== Danio rerio wars (Tryptophan--tRNA ligase, cytoplasmic) ==

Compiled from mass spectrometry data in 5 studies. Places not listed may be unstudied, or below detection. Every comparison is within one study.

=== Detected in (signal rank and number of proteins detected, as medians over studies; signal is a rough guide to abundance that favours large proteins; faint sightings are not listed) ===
  PAC2 cells	rank 1000 of 6400 (1 study)
  embryo	rank 1700 of 7700 (1 study)
  sperm	rank 1500 of 4700 (1 study)
  liver	rank 1900 of 5200 (1 study)
  ventricle	rank 2100 of 5000 (1 study)
  atrium	rank 2400 of 5300 (1 study)